## cysteine--tRNA ligase (CHLRE_01g069472v5), Chlamydomonas reinhardtii

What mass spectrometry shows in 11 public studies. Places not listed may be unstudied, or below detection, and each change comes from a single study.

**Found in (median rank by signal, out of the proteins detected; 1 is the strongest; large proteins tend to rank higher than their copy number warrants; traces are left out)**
- cultured cells | rank 1900 of 3000 (9 studies, middle half 1600 to 2200)

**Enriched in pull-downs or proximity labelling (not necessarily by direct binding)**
- HA-tagged uL5 pull-down (chloramphenicol) vs untagged control pull-down — anti-HA pull-downs from Chlamydomonas reinhardtii cells — quantified only in uL5 chloramphenicol (n=3)
- uL5c-HA pull-down vs untagged control, both at 25 °C — anti-HA pull-downs of plastid ribosomes (uL5c-HA) from Chlamydomonas reinhardtii CC-1690 cells vs anti-HA pull-downs from Chlamydomonas reinhardtii CC-1690 cells without HA-tagged protein — quantified only in L5-HA 25C (n=3)
- uL5c-HA pull-down vs untagged control, both after 15 min at 40 °C — anti-HA pull-downs of plastid ribosomes (uL5c-HA) from Chlamydomonas reinhardtii CC-1690 cells vs anti-HA pull-downs from Chlamydomonas reinhardtii CC-1690 cells without HA-tagged protein — quantified only in L5-HA 15 min heat (n=3)
- uL5c-HA pull-down vs untagged control, both after 180 min at 40 °C — anti-HA pull-downs of plastid ribosomes (uL5c-HA) from Chlamydomonas reinhardtii CC-1690 cells vs anti-HA pull-downs from Chlamydomonas reinhardtii CC-1690 cells without HA-tagged protein — quantified only in L5-HA 180 min heat (n=3)